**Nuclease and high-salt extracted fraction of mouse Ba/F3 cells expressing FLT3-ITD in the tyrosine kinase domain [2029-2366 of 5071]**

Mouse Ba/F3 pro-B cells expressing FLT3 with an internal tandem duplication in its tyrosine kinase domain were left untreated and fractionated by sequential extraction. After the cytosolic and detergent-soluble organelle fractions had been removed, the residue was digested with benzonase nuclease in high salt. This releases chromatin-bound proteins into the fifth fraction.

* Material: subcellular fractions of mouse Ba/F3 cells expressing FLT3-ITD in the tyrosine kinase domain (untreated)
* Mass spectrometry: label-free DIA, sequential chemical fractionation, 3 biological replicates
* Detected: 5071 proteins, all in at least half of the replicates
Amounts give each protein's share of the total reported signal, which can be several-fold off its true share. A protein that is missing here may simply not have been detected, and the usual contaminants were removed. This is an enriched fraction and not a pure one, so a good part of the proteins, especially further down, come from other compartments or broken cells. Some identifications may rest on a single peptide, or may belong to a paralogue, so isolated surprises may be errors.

2029. Slc35b2 – Adenosine 3'-phospho 5'-phosphosulfate transporter 1	46 ppm
2030. Ehd1 – EH domain-containing protein 1	46 ppm
2031. Ccnt1 – Cyclin-T1	46 ppm
2032. Abraxas1 – BRCA1-A complex subunit Abraxas 1	46 ppm
2033. Clasrp – CLK4-associating serine/arginine rich protein	46 ppm
2034. Cxxc1 – CXXC-type zinc finger protein 1	46 ppm
2035. Cant1 – Soluble calcium-activated nucleotidase 1	46 ppm
2036. Tbl1xr1 – F-box-like/WD repeat-containing protein TBL1XR1	46 ppm
2037. Mrpl34 – Large ribosomal subunit protein bL34m	46 ppm
2038. Ap2b1 – AP-2 complex subunit beta	46 ppm
2039. Cops4 – COP9 signalosome complex subunit 4	46 ppm
2040. Golph3 – Golgi phosphoprotein 3	46 ppm
2041. Pop7 – Ribonuclease P protein subunit p20	46 ppm
2042. Rad18 – E3 ubiquitin-protein ligase RAD18	46 ppm
2043. Rap1b – Ras-related protein Rap-1b	46 ppm
2044. Slc27a4 – Long-chain fatty acid transport protein 4	46 ppm
2045. Mrpl58 – Large ribosomal subunit protein mL62	46 ppm
2046. Rrp1 – Ribosomal RNA processing protein 1 homolog A	45 ppm
2047. Plpp6 – Polyisoprenoid diphosphate/phosphate phosphohydrolase PLPP6	45 ppm
2048. Was – Actin nucleation-promoting factor WAS	45 ppm
2049. Ccdc71l	45 ppm
2050. Ago2 – Protein argonaute-2	45 ppm
2051. Rsrp1 – Arginine/serine-rich protein 1	45 ppm
2052. Zfp655	45 ppm
2053. Vamp5 – Vesicle-associated membrane protein 5	45 ppm
2054. Soat1 – Sterol O-acyltransferase 1	45 ppm
2055. Med27 – Mediator of RNA polymerase II transcription subunit 27	45 ppm
2056. Alg9 – Alpha-1,2-mannosyltransferase ALG9	45 ppm
2057. Pcgf2 – Polycomb group RING finger protein 2	45 ppm
2058. Mia3 – Transport and Golgi organization protein 1 homolog	45 ppm
2059. Runx2 – Runt-related transcription factor 2	45 ppm
2060. Fbxo38 – F-box only protein 38	45 ppm
2061. Necap2 – Adaptin ear-binding coat-associated protein 2	45 ppm, seen in 2 of 3
2062. Slc35b1 – Solute carrier family 35 member B1	45 ppm
2063. Kat6b – Histone acetyltransferase KAT6B	45 ppm
2064. Txndc5 – Thioredoxin domain-containing protein 5	45 ppm
2065. Polr1d – DNA-directed RNA polymerases I and III subunit RPAC2	45 ppm
2066. Msl2 – E3 ubiquitin-protein ligase MSL2	45 ppm
2067. Cpne2 – Copine-2	45 ppm
2068. Bmp2k – BMP-2-inducible protein kinase	45 ppm, seen in 2 of 3
2069. Yeats2 – YEATS domain-containing protein 2	45 ppm
2070. Tpm1 – Tropomyosin alpha-1 chain	45 ppm
2071. Iars2 – Isoleucine--tRNA ligase, mitochondrial	45 ppm
2072. Ftl1 – Ferritin light chain 1	45 ppm
2073. Kctd9 – BTB/POZ domain-containing protein KCTD9	44 ppm, seen in 2 of 3
2074. Acsf3 – Malonate--CoA ligase ACSF3, mitochondrial	44 ppm
2075. Gle1 – mRNA export factor GLE1	44 ppm
2076. Eefsec – Selenocysteine-specific elongation factor	44 ppm
2077. Strip1 – Striatin-interacting protein 1	44 ppm
2078. Ipo5 – Importin-5	44 ppm
2079. Spty2d1 – Protein SPT2 homolog	44 ppm
2080. Mrpl43 – Large ribosomal subunit protein mL43	44 ppm
2081. Alg3 – Dol-P-Man:Man(5)GlcNAc(2)-PP-Dol alpha-1,3-mannosyltransferase	44 ppm
2082. Vps45 – Vacuolar protein sorting-associated protein 45	44 ppm
2083. Caap1 – Caspase activity and apoptosis inhibitor 1	44 ppm
2084. Dok2 – Docking protein 2	44 ppm
2085. Agpat2 – 1-acyl-sn-glycerol-3-phosphate acyltransferase beta	44 ppm
2086. Mrpl1 – Large ribosomal subunit protein uL1m	44 ppm
2087. Srp19 – Signal recognition particle 19 kDa protein	44 ppm
2088. Fam50a – Protein FAM50A	44 ppm
2089. Sft2d3 – Vesicle transport protein SFT2C	44 ppm
2090. Rnaseh2b – Ribonuclease H2 subunit B	44 ppm
2091. Gtf2e2 – General transcription factor IIE subunit 2	44 ppm
2092. Gk – Glycerol kinase	44 ppm
2093. Mrpl40 – Large ribosomal subunit protein mL40	44 ppm
2094. Arhgap17 – Rho GTPase-activating protein 17	44 ppm
2095. Babam1 – BRISC and BRCA1-A complex member 1	44 ppm
2096. Rai1 – Retinoic acid-induced protein 1	44 ppm
2097. Gmps – GMP synthase [glutamine-hydrolyzing]	44 ppm
2098. Prkdc – DNA-dependent protein kinase catalytic subunit	44 ppm
2099. Ccdc71 – Coiled-coil domain-containing protein 71	43 ppm
2100. Gm340	43 ppm
2101. Rab44 – Ras-related protein Rab-44	43 ppm
2102. Cwf19l1 – CWF19-like protein 1	43 ppm
2103. Vps29 – Vacuolar protein sorting-associated protein 29	43 ppm
2104. Mapk1 – Mitogen-activated protein kinase 1	43 ppm
2105. Prcc	43 ppm
2106. Gtf2h5 – General transcription factor IIH subunit 5	43 ppm
2107. Amfr – E3 ubiquitin-protein ligase AMFR	43 ppm
2108. Aebp2 – Zinc finger protein AEBP2	43 ppm
2109. Ahdc1 – Transcription factor Gibbin	43 ppm
2110. Nfe2 – Transcription factor NF-E2 45 kDa subunit	43 ppm
2111. Mrpl32 – Large ribosomal subunit protein bL32m	43 ppm
2112. Ubn2 – Ubinuclein-2	43 ppm
2113. Faah – Fatty-acid amide hydrolase 1	43 ppm
2114. Csnk2a2 – Casein kinase II subunit alpha'	43 ppm
2115. Psmd1 – 26S proteasome non-ATPase regulatory subunit 1	43 ppm
2116. Ncapg2 – Condensin-2 complex subunit G2	43 ppm
2117. Golph3l – Golgi phosphoprotein 3-like	43 ppm, seen in 2 of 3
2118. Timm17a – Mitochondrial import inner membrane translocase subunit Tim17-A	42 ppm
2119. Uchl5 – Ubiquitin carboxyl-terminal hydrolase isozyme L5	42 ppm
2120. Vti1a – Vesicle transport through interaction with t-SNAREs homolog 1A	42 ppm
2121. Dnajc17 – DnaJ homolog subfamily C member 17	42 ppm
2122. Erbin – Erbin	42 ppm
2123. Nupl2	42 ppm
2124. Vti1b – Vesicle transport through interaction with t-SNAREs homolog 1B	42 ppm
2125. Vps13a – Intermembrane lipid transfer protein VPS13A	42 ppm
2126. Vat1 – Synaptic vesicle membrane protein VAT-1 homolog	42 ppm
2127. Jak1 – Tyrosine-protein kinase JAK1	42 ppm
2128. Mphosph6 – M-phase phosphoprotein 6	42 ppm
2129. Trim27 – Zinc finger protein RFP	42 ppm
2130. Pi4k2a – Phosphatidylinositol 4-kinase type 2-alpha	42 ppm
2131. Grn – Progranulin	42 ppm
2132. Zcchc9 – Zinc finger CCHC domain-containing protein 9	42 ppm
2133. Nfix – Nuclear factor 1 X-type	42 ppm
2134. Sap30l – Histone deacetylase complex subunit SAP30L	42 ppm
2135. Uggt1 – UDP-glucose:glycoprotein glucosyltransferase 1	42 ppm
2136. Gtf2h3 – General transcription factor IIH subunit 3	42 ppm
2137. Stub1 – E3 ubiquitin-protein ligase CHIP	42 ppm
2138. Tmem30a – Cell cycle control protein 50A	42 ppm
2139. Naa15 – N-alpha-acetyltransferase 15, NatA auxiliary subunit	42 ppm
2140. Utp11 – Probable U3 small nucleolar RNA-associated protein 11	42 ppm
2141. Tmem160 – Transmembrane protein 160	42 ppm
2142. Psmc3 – 26S proteasome regulatory subunit 6A	42 ppm
2143. Zmym4 – Zinc finger MYM-type protein 4	42 ppm
2144. Stau1 – Double-stranded RNA-binding protein Staufen homolog 1	42 ppm
2145. Sp2 – Transcription factor Sp2	42 ppm
2146. Usp3 – Ubiquitin carboxyl-terminal hydrolase 3	42 ppm
2147. Pum2 – Pumilio homolog 2	42 ppm
2148. Lrch4 – Leucine-rich repeat and calponin homology domain-containing protein 4	42 ppm
2149. Cul4b – Cullin-4B	42 ppm
2150. Slc25a10 – Mitochondrial dicarboxylate carrier	42 ppm
2151. Pxmp4 – Peroxisomal membrane protein 4	41 ppm
2152. Pgd – 6-phosphogluconate dehydrogenase, decarboxylating	41 ppm
2153. Fyb1 – FYN-binding protein 1	41 ppm
2154. Gtf2h2 – General transcription factor IIH subunit 2	41 ppm
2155. Gtf2h1 – General transcription factor IIH subunit 1	41 ppm
2156. Klf13 – Krueppel-like factor 13	41 ppm
2157. Hax1 – HCLS1-associated protein X-1	41 ppm
2158. Fgfr1op2 – FGFR1 oncogene partner 2 homolog	41 ppm
2159. Dhx35	41 ppm
2160. Strn4 – Striatin-4	41 ppm
2161. Lrpap1 – Alpha-2-macroglobulin receptor-associated protein	41 ppm
2162. Mnat1 – CDK-activating kinase assembly factor MAT1	41 ppm
2163. Hdgfl2 – Hepatoma-derived growth factor-related protein 2	41 ppm
2164. Osbp – Oxysterol-binding protein 1	41 ppm
2165. Cactin – Splicing factor Cactin	41 ppm
2166. Mcm3ap – Germinal-center associated nuclear protein	41 ppm
2167. Abhd16a – Phosphatidylserine lipase ABHD16A	41 ppm
2168. Ap2a2 – AP-2 complex subunit alpha-2	41 ppm
2169. Myo1c – Unconventional myosin-Ic	41 ppm
2170. C1d – Nuclear nucleic acid-binding protein C1D	41 ppm
2171. Mrps24 – Small ribosomal subunit protein uS3m	41 ppm
2172. Slc39a7 – Zinc transporter SLC39A7	41 ppm
2173. Traf3ip3 – TRAF3-interacting JNK-activating modulator	41 ppm
2174. Rpl37 – Large ribosomal subunit protein eL37	41 ppm
2175. Lyrm4 – LYR motif-containing protein 4	41 ppm
2176. Scaf8 – SR-related and CTD-associated factor 8	40 ppm
2177. Slc30a5 – Proton-coupled zinc antiporter SLC30A5	40 ppm
2178. Acadl – Long-chain specific acyl-CoA dehydrogenase, mitochondrial	40 ppm
2179. Cenpq – Centromere protein Q	40 ppm
2180. Vkorc1l1 – Vitamin K epoxide reductase complex subunit 1-like protein 1	40 ppm
2181. Ncstn – Nicastrin	40 ppm
2182. Prdm10 – PR domain zinc finger protein 10	40 ppm
2183. Tamm41 – Phosphatidate cytidylyltransferase, mitochondrial	40 ppm
2184. Actn1 – Alpha-actinin-1	40 ppm
2185. Plod1 – Procollagen-lysine,2-oxoglutarate 5-dioxygenase 1	40 ppm
2186. Ubn1 – Ubinuclein-1	40 ppm
2187. Prdm2	40 ppm
2188. Stx4 – Syntaxin-4	40 ppm
2189. Sfxn2 – Sideroflexin-2	40 ppm
2190. Copg1 – Coatomer subunit gamma-1	40 ppm
2191. Tcf20 – Transcription factor 20	40 ppm
2192. Hsd17b7 – 3-keto-steroid reductase/17-beta-hydroxysteroid dehydrogenase 7	40 ppm
2193. Selenot – Thioredoxin reductase-like selenoprotein T	40 ppm
2194. Thap11 – THAP domain-containing protein 11	40 ppm
2195. Gls – Glutaminase kidney isoform, mitochondrial	40 ppm
2196. Nosip – Nitric oxide synthase-interacting protein	40 ppm
2197. Eprs	40 ppm
2198. Tsfm – Elongation factor Ts, mitochondrial	40 ppm
2199. Rac1 – Ras-related C3 botulinum toxin substrate 1	40 ppm
2200. Tfdp1 – Transcription factor Dp-1	40 ppm
2201. Erg28 – Ergosterol biosynthetic protein 28 homolog	40 ppm
2202. Irf2 – Interferon regulatory factor 2	40 ppm
2203. Mrpl41 – Large ribosomal subunit protein mL41	40 ppm
2204. Esrra – Steroid hormone receptor ERR1	40 ppm
2205. Mau2 – MAU2 chromatid cohesion factor homolog	40 ppm
2206. Gse1 – Genetic suppressor element 1	40 ppm
2207. Rnf40 – E3 ubiquitin-protein ligase BRE1B	40 ppm
2208. Letmd1 – LETM1 domain-containing protein 1	40 ppm
2209. Tubb6 – Tubulin beta-6 chain	39 ppm
2210. Nom1 – Nucleolar MIF4G domain-containing protein 1	39 ppm
2211. Psmd4 – 26S proteasome non-ATPase regulatory subunit 4	39 ppm
2212. Timeless – Protein timeless homolog	39 ppm
2213. Scmh1 – Polycomb protein SCMH1	39 ppm
2214. Zranb2 – Zinc finger Ran-binding domain-containing protein 2	39 ppm
2215. Uqcc1 – Ubiquinol-cytochrome c reductase complex assembly factor 1	39 ppm
2216. Spg7 – Mitochondrial inner membrane m-AAA protease component paraplegin	39 ppm
2217. Samd1 – Sterile alpha motif domain-containing protein 1	39 ppm
2218. Gigyf2 – GRB10-interacting GYF protein 2	39 ppm
2219. Casp7 – Caspase-7	39 ppm
2220. Znf622 – Cytoplasmic 60S subunit biogenesis factor ZNF622	39 ppm
2221. Golga2 – Golgin subfamily A member 2	39 ppm
2222. Apc2 – Adenomatous polyposis coli protein 2	39 ppm, seen in 2 of 3
2223. Usp10 – Ubiquitin carboxyl-terminal hydrolase 10	39 ppm
2224. Eci2 – Enoyl-CoA delta isomerase 2	39 ppm
2225. Mphosph8 – M-phase phosphoprotein 8	39 ppm
2226. Ern1 – Serine/threonine-protein kinase/endoribonuclease IRE1	39 ppm
2227. Sugt1 – Protein SGT1 homolog	39 ppm
2228. Vps35 – Vacuolar protein sorting-associated protein 35	39 ppm
2229. Chtf8 – Chromosome transmission fidelity protein 8 homolog	39 ppm
2230. Slc30a6 – Zinc transporter 6	39 ppm
2231. Pign – GPI ethanolamine phosphate transferase 1	39 ppm
2232. Wwox – WW domain-containing oxidoreductase	39 ppm
2233. Ice1 – Little elongation complex subunit 1	39 ppm
2234. Anapc1 – Anaphase-promoting complex subunit 1	39 ppm
2235. Lsm12 – Protein LSM12	39 ppm
2236. Nsmce1 – Non-structural maintenance of chromosomes element 1 homolog	39 ppm
2237. Sars2 – Serine--tRNA ligase, mitochondrial	39 ppm
2238. Phf20 – PHD finger protein 20	39 ppm
2239. B4galt1 – Beta-1,4-galactosyltransferase 1	39 ppm
2240. Pik3cg – Phosphatidylinositol 4,5-bisphosphate 3-kinase catalytic subunit gamma isoform	39 ppm
2241. Rbm33 – RNA-binding protein 33	39 ppm
2242. Znf207 – BUB3-interacting and GLEBS motif-containing protein ZNF207	39 ppm
2243. Mtnd5 – NADH-ubiquinone oxidoreductase chain 5	38 ppm
2244. Lamtor5 – Ragulator complex protein LAMTOR5	38 ppm
2245. Mtrf1l – Peptide chain release factor 1-like, mitochondrial	38 ppm
2246. Baz2a – Bromodomain adjacent to zinc finger domain protein 2A	38 ppm
2247. Fancd2 – Fanconi anemia group D2 protein homolog	38 ppm
2248. Gtf3c5 – General transcription factor 3C polypeptide 5	38 ppm
2249. Sec23b – Protein transport protein Sec23B	38 ppm
2250. Cir1 – Corepressor interacting with RBPJ 1	38 ppm
2251. Anxa1 – Annexin A1	38 ppm
2252. Nfatc2 – Nuclear factor of activated T-cells, cytoplasmic 2	38 ppm
2253. Tec – Tyrosine-protein kinase Tec	38 ppm
2254. C1galt1c1 – C1GALT1-specific chaperone 1	38 ppm
2255. Sec24c	38 ppm
2256. Ino80c – INO80 complex subunit C	38 ppm
2257. Ide – Insulin-degrading enzyme	38 ppm
2258. Gata2 – Endothelial transcription factor GATA-2	38 ppm
2259. Mpp6	38 ppm
2260. Dctn4 – Dynactin subunit 4	38 ppm
2261. Rnf20 – E3 ubiquitin-protein ligase BRE1A	38 ppm
2262. Mtnd1 – NADH-ubiquinone oxidoreductase chain 1	38 ppm
2263. Zmat2 – Zinc finger matrin-type protein 2	38 ppm
2264. Sgf29 – SAGA-associated factor 29	38 ppm
2265. Prelid1 – PRELI domain-containing protein 1, mitochondrial	38 ppm
2266. Exog – Nuclease EXOG, mitochondrial	38 ppm
2267. Rsbn1 – Lysine-specific demethylase 9	38 ppm
2268. Prpf18 – Pre-mRNA-splicing factor 18	38 ppm
2269. Mrps17 – Small ribosomal subunit protein uS17m	38 ppm
2270. Cfp – Properdin	38 ppm
2271. Cnih4 – Protein cornichon homolog 4	38 ppm
2272. Fkbp4 – Peptidyl-prolyl cis-trans isomerase FKBP4	38 ppm
2273. Mrps18a – Large ribosomal subunit protein mL66	38 ppm
2274. Mrps10 – Small ribosomal subunit protein uS10m	37 ppm
2275. Pum1 – Pumilio homolog 1	37 ppm
2276. Armc1 – Armadillo repeat-containing protein 1	37 ppm
2277. Tln2 – Talin-2	37 ppm, seen in 2 of 3
2278. Cwc22 – Pre-mRNA-splicing factor CWC22 homolog	37 ppm
2279. Kif16b – Kinesin-like protein KIF16B	37 ppm
2280. Tfb2m – Dimethyladenosine transferase 2, mitochondrial	37 ppm
2281. Rmdn3 – Regulator of microtubule dynamics protein 3	37 ppm
2282. Rev1 – DNA repair protein REV1	37 ppm
2283. Lgals3bp – Galectin-3-binding protein	37 ppm
2284. Agpat5 – 1-acyl-sn-glycerol-3-phosphate acyltransferase epsilon	37 ppm
2285. Mepce – 7SK snRNA methylphosphate capping enzyme	37 ppm
2286. Tmem237 – Transmembrane protein 237	37 ppm
2287. Sun1 – SUN domain-containing protein 1	37 ppm
2288. Mis18bp1 – Mis18-binding protein 1	37 ppm
2289. Actr5 – Actin-related protein 5	37 ppm
2290. Vps39 – Vam6/Vps39-like protein	37 ppm
2291. Cers6 – Ceramide synthase 6	37 ppm
2292. Card19 – Caspase recruitment domain-containing protein 19	37 ppm
2293. Mrps25 – Small ribosomal subunit protein mS25	37 ppm
2294. Picalm – Phosphatidylinositol-binding clathrin assembly protein	37 ppm
2295. Arhgap26 – Rho GTPase-activating protein 26	37 ppm
2296. Yeats4 – YEATS domain-containing protein 4	37 ppm
2297. Kansl1 – KAT8 regulatory NSL complex subunit 1	37 ppm
2298. Mat2a – S-adenosylmethionine synthase isoform type-2	37 ppm
2299. Actr8 – Actin-related protein 8	37 ppm
2300. Bcl7a – B-cell CLL/lymphoma 7 protein family member A	37 ppm
2301. Ndufb3 – NADH dehydrogenase [ubiquinone] 1 beta subcomplex subunit 3	36 ppm
2302. Itm2b – Integral membrane protein 2B	36 ppm
2303. Srcap	36 ppm
2304. Psmd7 – 26S proteasome non-ATPase regulatory subunit 7	36 ppm
2305. Lrrc47 – Leucine-rich repeat-containing protein 47	36 ppm
2306. Rsad1 – Radical S-adenosyl methionine domain-containing protein 1, mitochondrial	36 ppm, seen in 2 of 3
2307. Marf1 – Meiosis regulator and mRNA stability factor 1	36 ppm
2308. U2af1l4 – Splicing factor U2AF 26 kDa subunit	36 ppm
2309. Chtf18 – Chromosome transmission fidelity protein 18 homolog	36 ppm
2310. Zfp263	36 ppm
2311. Plpbp – Pyridoxal phosphate homeostasis protein	36 ppm
2312. Dsn1 – Kinetochore-associated protein DSN1 homolog	36 ppm
2313. Snap23 – Synaptosomal-associated protein 23	36 ppm
2314. Psma2 – Proteasome subunit alpha type-2	36 ppm
2315. Wdr48 – WD repeat-containing protein 48	36 ppm
2316. Psmc1 – 26S proteasome regulatory subunit 4	36 ppm
2317. Zmym2 – Zinc finger MYM-type protein 2	36 ppm
2318. Nedd8 – Ubiquitin-like protein NEDD8	36 ppm, seen in 2 of 3
2319. Ubqln4 – Ubiquilin-4	36 ppm
2320. Dut – Deoxyuridine 5'-triphosphate nucleotidohydrolase	36 ppm
2321. Tia1 – Cytotoxic granule associated RNA binding protein TIA1	36 ppm
2322. Tefm – Transcription elongation factor, mitochondrial	36 ppm
2323. Utp23 – rRNA-processing protein UTP23 homolog	36 ppm
2324. Coasy – Bifunctional coenzyme A synthase	36 ppm
2325. Tyw1 – S-adenosyl-L-methionine-dependent tRNA 4-demethylwyosine synthase TYW1	36 ppm
2326. Pgs1 – CDP-diacylglycerol--glycerol-3-phosphate 3-phosphatidyltransferase, mitochondrial	36 ppm
2327. Ifitm1 – Interferon-induced transmembrane protein 1	36 ppm
2328. Wdr12 – Ribosome biogenesis protein WDR12	36 ppm
2329. Ing4 – Inhibitor of growth protein 4	36 ppm
2330. Sec13 – Protein SEC13 homolog	36 ppm
2331. Psma3 – Proteasome subunit alpha type-3	36 ppm
2332. Vkorc1 – Vitamin K epoxide reductase complex subunit 1	36 ppm
2333. Pstpip2 – Proline-serine-threonine phosphatase-interacting protein 2	35 ppm
2334. Fxr2 – RNA-binding protein FXR2	35 ppm
2335. Elob – Elongin-B	35 ppm
2336. Vps72 – Vacuolar protein sorting-associated protein 72 homolog	35 ppm
2337. Slmap – Sarcolemmal membrane-associated protein	35 ppm
2338. Ncaph2 – Condensin-2 complex subunit H2	35 ppm
2339. Trabd – TraB domain-containing protein	35 ppm
2340. Extl2 – Exostosin-like 2	35 ppm
2341. Rad51ap1 – RAD51-associated protein 1	35 ppm
2342. Rybp – RING1 and YY1-binding protein	35 ppm
2343. Supt7l – STAGA complex 65 subunit gamma	35 ppm
2344. Pwwp3a – PWWP domain-containing DNA repair factor 3A	35 ppm
2345. Adnp2 – Activity-dependent neuroprotector homeobox protein 2	35 ppm
2346. Lsm14a – Protein LSM14 homolog A	35 ppm
2347. Macf1	35 ppm
2348. Rlf	35 ppm
2349. Rbm15b – Putative RNA-binding protein 15B	35 ppm
2350. Kdelc1	35 ppm
2351. Fat1	35 ppm
2352. Ankle2 – Ankyrin repeat and LEM domain-containing protein 2	35 ppm
2353. Pom121 – Nuclear envelope pore membrane protein POM 121	35 ppm
2354. Angpt1 – Angiopoietin-1	35 ppm
2355. Pip4p2 – Type 2 phosphatidylinositol 4,5-bisphosphate 4-phosphatase	35 ppm
2356. Kat2a – Histone acetyltransferase KAT2A	35 ppm
2357. Bzw2	35 ppm
2358. Rlim – E3 ubiquitin-protein ligase RLIM	35 ppm
2359. Tbxas1 – Thromboxane-A synthase	35 ppm
2360. Bicd2 – Protein bicaudal D homolog 2	34 ppm
2361. Sp140	34 ppm
2362. Leng8 – Leukocyte receptor cluster member 8 homolog	34 ppm
2363. Stim2 – Stromal interaction molecule 2	34 ppm
2364. Rin3 – Ras and Rab interactor 3	34 ppm
2365. Cisd3 – CDGSH iron-sulfur domain-containing protein 3, mitochondrial	34 ppm
2366. Pacs1 – Phosphofurin acidic cluster sorting protein 1	34 ppm